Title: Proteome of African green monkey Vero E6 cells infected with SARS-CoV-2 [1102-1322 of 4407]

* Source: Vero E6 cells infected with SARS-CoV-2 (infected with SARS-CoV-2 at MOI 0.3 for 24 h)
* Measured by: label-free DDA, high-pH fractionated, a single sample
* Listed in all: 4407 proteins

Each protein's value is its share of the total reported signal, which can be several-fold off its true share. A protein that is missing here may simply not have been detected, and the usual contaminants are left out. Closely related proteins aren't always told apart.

Rank	Symbol	Name	Share (ppm)
1102	TPBG	Trophoblast glycoprotein	86
1103	SNX1	Sorting nexin 1	86
1104	COL7A1	Collagen type VII alpha 1 chain	86
1105	DDX6	DEAD-box helicase 6	85
1106	UBTF	Upstream binding transcription factor	85
1107	PSMD8	Proteasome 26S subunit, non-ATPase 8	85
1108	NUP98	Nucleoporin 98	85
1109	SEPTIN8	Septin 8	85
1110	A0A0D9QZK8	K Homology domain-containing protein	85
1111	MTA2	Metastasis associated 1 family member 2	85
1112	VMP1	Vacuole membrane protein 1	85
1113	OPLAH	5-oxoprolinase, ATP-hydrolysing	85
1114	ERLIN2	ER lipid raft associated 2	84
1115	BCAT2	Branched-chain-amino-acid aminotransferase	84
1116	DCXR	Dicarbonyl and L-xylulose reductase	84
1117	HTATSF1	HIV-1 Tat specific factor 1	84
1118	MKI67	Marker of proliferation Ki-67	84
1119	AP3B1	AP-3 complex subunit beta	83
1120	PML	Promyelocytic leukemia protein	83
1121	SNRPA1	Small nuclear ribonucleoprotein polypeptide A	83
1122	PKR	Eukaryotic translation initiation factor 2-alpha kinase 2	83
1123	COPZ1	Coatomer subunit zeta	83
1124	USP9X	Ubiquitin specific peptidase 9 X-linked	83
1125	ZC3H14	Zinc finger CCCH-type containing 14	82
1126	SF3A3	Splicing factor 3a subunit 3	82
1127	AP3M1	AP-3 complex subunit mu-1	82
1128	AGPS	Alkylglycerone-phosphate synthase	82
1129	MRPS35	Mitochondrial ribosomal protein S35	82
1130	RBM10	RNA binding motif protein 10	82
1131	FTH1	Ferritin	82
1132	ATP1B1	Sodium/potassium-transporting ATPase subunit beta	82
1133	DDX23	DEAD-box helicase 23	82
1134	HIST1H1B	Histone cluster 1 H1 family member b	82
1135	NDUFS3	NADH:ubiquinone oxidoreductase core subunit S3	82
1136	PMPCB	Peptidase, mitochondrial processing beta subunit	81
1137	AP3D1	AP-3 complex subunit delta	81
1138	PTCD3	Pentatricopeptide repeat domain 3	81
1139	PLS1	Plastin 1	81
1140	DDAH1	Dimethylarginine dimethylaminohydrolase 1	81
1141	CDHR2	Cadherin related family member 2	81
1142	CCDC22	Coiled-coil domain containing 22	81
1143	GSHR	Glutathione reductase	81
1144	CDH2	Cadherin 2	81
1145	EIF3B	Eukaryotic translation initiation factor 3 subunit B	81
1146	EFL1	Elongation factor like GTPase 1	81
1147	ERGIC1	Endoplasmic reticulum-golgi intermediate compartment 1	80
1148	NCAPD2	Condensin complex subunit 1	80
1149	MOV10	Mov10 RISC complex RNA helicase	80
1150	HDGFL2	HDGF like 2	80
1151	ECPAS	Ecm29 proteasome adaptor and scaffold	80
1152	A0A0D9R541	LAM_G_DOMAIN domain-containing protein	80
1153	OGA	O-GlcNAcase	80
1154	SDF2L1	Stromal cell derived factor 2 like 1	80
1155	MACF1	Microtubule actin crosslinking factor 1	80
1156	ELOC	Elongin C	79
1157	A0A0D9SAW4	Tubulin-specific chaperone A	79
1158	PURA	Purine rich element binding protein A	79
1159	SPATS2L	Spermatogenesis associated serine rich 2 like	79
1160	ATP6V1H	V-type proton ATPase subunit H	79
1161	DECR2	2,4-dienoyl-CoA reductase 2	79
1162	ANXA3	Annexin	79
1163	RCN2	Reticulocalbin 2	79
1164	PON2	Paraoxonase 2	79
1165	MRE11	Double-strand break repair protein	78
1166	BLMH	Bleomycin hydrolase	78
1167	WDR5	WD repeat domain 5	78
1168	RAB21	RAB21, member RAS oncogene family	78
1169	VPS26A	VPS26, retromer complex component A	78
1170	DDX27	DEAD-box helicase 27	77
1171	FAM234A	Family with sequence similarity 234 member A	77
1172	OCIAD2	OCIA domain containing 2	77
1173	BOP1	Ribosome biogenesis protein BOP1	77
1174	DHFR	Dihydrofolate reductase	77
1175	CCDC6	Coiled-coil domain containing 6	77
1176	A0A0D9SDA4	RRM domain-containing protein	76
1177	BPNT1	3(2), 5-bisphosphate nucleotidase 1	76
1178	GGACT	Gamma-glutamylamine cyclotransferase	76
1179	ERLIN1	ER lipid raft associated 1	76
1180	FKBP2	Peptidylprolyl isomerase	76
1181	MRPL28	Mitochondrial ribosomal protein L28	75
1182	GUK1	Guanylate kinase 1	75
1183	SMARCC2	SWI/SNF related, matrix associated, actin dependent regulator of chromatin subfamily c member 2	75
1184	RBM25	RNA binding motif protein 25	75
1185	SUN1	Sad1 and UNC84 domain containing 1	75
1186	HSPA2	Heat shock protein family A (Hsp70) member 2	74
1187	PPP2CA	Serine/threonine-protein phosphatase	74
1188	NDUFA9	NADH:ubiquinone oxidoreductase subunit A9	74
1189	DDX42	DEAD-box helicase 42	74
1190	C9orf64	Queuosine salvage protein	74
1191	TECR	Trans-2,3-enoyl-CoA reductase	74
1192	RAVER1	Ribonucleoprotein, PTB binding 1	73
1193	VAMP8	Vesicle associated membrane protein 8	73
1194	ABRACL	ABRA C-terminal like	73
1195	ATP6V1G1	V-type proton ATPase subunit G	73
1196	A0A0D9RC20	Annexin	73
1197	TPD52L2	TPD52 like 2	73
1198	PKN2	Protein kinase N2	73
1199	ARPC1B	Actin-related protein 2/3 complex subunit	73
1200	FLII	FLII actin remodeling protein	73
1201	TUBB2A	Tubulin beta chain	73
1202	THOP1	Thimet oligopeptidase 1	73
1203	SCARB2	Scavenger receptor class B member 2	73
1204	AP1M1	AP-1 complex subunit mu-1	72
1205	CPOX	Coproporphyrinogen oxidase	72
1206	ABCE1	RNase L inhibitor	72
1207	EIF1AY	Eukaryotic translation initiation factor 1A Y-linked	72
1208	EIF3F	Eukaryotic translation initiation factor 3 subunit F	72
1209	UCHL1	Ubiquitin carboxyl-terminal hydrolase	72
1210	EIF4E	Eukaryotic translation initiation factor 4E	72
1211	EPS8L2	EPS8 like 2	72
1212	MRPL37	Mitochondrial ribosomal protein L37	72
1213	APPL1	Adaptor protein, phosphotyrosine interacting with PH domain and leucine zipper 1	71
1214	ABCC4	ATP binding cassette subfamily C member 4	71
1215	TNS3	Tensin 3	71
1216	A0A0D9RZ64	Doublecortin domain-containing protein	71
1217	VCAN	Versican	71
1218	CYFIP1	Cytoplasmic FMR1-interacting protein	71
1219	POLD1	DNA polymerase	71
1220	ADD1	Adducin 1	71
1221	TRIM25	Tripartite motif containing 25	71
1222	GNAI1	G protein subunit alpha i1	71
1223	MTOR	Serine/threonine-protein kinase mTOR	70
1224	ECI2	Enoyl-CoA delta isomerase 2	70
1225	RNH1	Ribonuclease/angiogenin inhibitor 1	70
1226	MRPL11	Mitochondrial ribosomal protein L11	70
1227	MRPL15	Mitochondrial ribosomal protein L15	70
1228	PRORP	Mitochondrial ribonuclease P catalytic subunit	70
1229	POLR2B	DNA-directed RNA polymerase subunit beta	70
1230	HARS	Histidyl-tRNA synthetase	70
1231	DIAPH1	Diaphanous related formin 1	70
1232	ARFIP1	ADP ribosylation factor interacting protein 1	70
1233	CPT2	Carnitine palmitoyltransferase 2	69
1234	ILK	Integrin linked kinase	69
1235	PACSIN2	Protein kinase C and casein kinase substrate in neurons 2	69
1236	ADPRHL2	ADP-ribosylhydrolase like 2	69
1237	SDF2	Stromal cell derived factor 2	69
1238	DRG1	Developmentally regulated GTP binding protein 1	69
1239	HSD17B11	Hydroxysteroid 17-beta dehydrogenase 11	69
1240	NAA15	N(alpha)-acetyltransferase 15, NatA auxiliary subunit	69
1241	STIM1	Stromal interaction molecule 1	69
1242	FAM50A	Family with sequence similarity 50 member A	69
1243	NAA10	N(alpha)-acetyltransferase 10, NatA catalytic subunit	69
1244	ERO1A	Endoplasmic reticulum oxidoreductase 1 alpha	69
1245	U2AF1	U2 small nuclear RNA auxiliary factor 1	69
1246	PSMB2	Proteasome subunit beta	69
1247	RAB5B	RAB5B, member RAS oncogene family	68
1248	NUP210	Nucleoporin 210	68
1249	ZMPSTE24	CAAX prenyl protease	68
1250	HSD17B12	Hydroxysteroid 17-beta dehydrogenase 12	68
1251	ALDH18A1	Aldehyde dehydrogenase 18 family member A1	68
1252	EIF6	Eukaryotic translation initiation factor 6	68
1253	A0A0D9SD63	Tr-type G domain-containing protein	68
1254	STT3A	STT3 oligosaccharyltransferase complex catalytic subunit A	68
1255	CCDC47	Coiled-coil domain containing 47	68
1256	TXNDC17	Thioredoxin domain containing 17	68
1257	SEPHS1	Selenophosphate synthetase 1	68
1258	USP7	Ubiquitin specific peptidase 7	67
1259	MBNL1	Muscleblind like splicing regulator 1	67
1260	AGRN	Agrin	67
1261	ABHD11	Abhydrolase domain containing 11	67
1262	CDC42BPB	CDC42 binding protein kinase beta	67
1263	A0A0D9S5R0	S_100 domain-containing protein	67
1264	TOMM22	Mitochondrial import receptor subunit TOM22 homolog	67
1265	ATXN2L	Ataxin 2 like	67
1266	CUL1	Cullin 1	67
1267	SCFD1	Sec1 family domain containing 1	67
1268	TSNAX	Translin associated factor X	67
1269	FECH	Ferrochelatase	66
1270	NUP155	Nucleoporin 155	66
1271	RAB8A	RAB8A, member RAS oncogene family	66
1272	CYC1	Cytochrome c1	66
1273	TMEM205	Transmembrane protein 205	66
1274	PTPN23	Protein tyrosine phosphatase non-receptor type 23	66
1275	COASY	Coenzyme A synthase	66
1276	EIF3K	Eukaryotic translation initiation factor 3 subunit K	66
1277	COPS3	COP9 signalosome subunit 3	66
1278	A0A0D9S574	Farnesyl pyrophosphate synthase	66
1279	A0A0D9R933	Epiplakin	66
1280	RAB11FIP5	RAB11 family interacting protein 5	66
1281	SLC2A1	Solute carrier family 2 member 1	66
1282	KBTBD11	Kelch repeat and BTB domain containing 11	65
1283	EIF5	Eukaryotic translation initiation factor 5	65
1284	PDZD11	PDZ domain-containing protein	65
1285	PABPN1	Poly(A) binding protein nuclear 1	65
1286	IST1	IST1 factor associated with ESCRT-III	65
1287	PDHA2	Pyruvate dehydrogenase E1 component subunit alpha	65
1288	SNX6	Sorting nexin 6	65
1289	AFDN	Afadin, adherens junction formation factor	65
1290	FERMT2	Fermitin family member 2	65
1291	SKP1	S-phase kinase associated protein 1	65
1292	ETHE1	ETHE1 persulfide dioxygenase	65
1293	RHEB	Ras homolog, mTORC1 binding	65
1294	SCAMP3	Secretory carrier-associated membrane protein	65
1295	GATD3	Glutamine amidotransferase class 1 domain containing 3	64
1296	UBE2M	Ubiquitin conjugating enzyme E2 M	64
1297	NUFIP2	Nuclear FMR1 interacting protein 2	64
1298	MRPS23	Mitochondrial ribosomal protein S23	64
1299	ATP6V1C1	V-type proton ATPase subunit C	64
1300	DARS2	Aspartyl-tRNA synthetase 2, mitochondrial	64
1301	GADD45GIP1	Large ribosomal subunit protein mL64	64
1302	EPCAM	Epithelial cell adhesion molecule	64
1303	NDUFV1	NADH dehydrogenase [ubiquinone] flavoprotein 1, mitochondrial	64
1304	PSPC1	Paraspeckle component 1	64
1305	RPRD1B	Regulation of nuclear pre-mRNA domain containing 1B	64
1306	FARSB	Phenylalanyl-tRNA synthetase subunit beta	63
1307	WFS1	Wolframin ER transmembrane glycoprotein	63
1308	XPNPEP1	X-prolyl aminopeptidase 1	63
1309	LUZP1	Leucine zipper protein 1	63
1310	EPB41L2	Erythrocyte membrane protein band 4.1 like 2	63
1311	OAS3	2-5-oligoadenylate synthetase 3	63
1312	OPA1	OPA1 mitochondrial dynamin like GTPase	63
1313	PES1	Pescadillo homolog	63
1314	CARM1	Coactivator associated arginine methyltransferase 1	63
1315	DPYSL4	Dihydropyrimidinase like 4	63
1316	THEM6	Thioesterase superfamily member 6	63
1317	A0A0D9R7Z4	Heterogeneous nuclear ribonucleoprotein K	63
1318	MRPS7	Mitochondrial ribosomal protein S7	63
1319	MESD	Mesoderm development LRP chaperone	63
1320	ARPC5	Actin-related protein 2/3 complex subunit 5	63
1321	MRPS34	Mitochondrial ribosomal protein S34	62
1322	LIN7C	Protein lin-7 homolog	62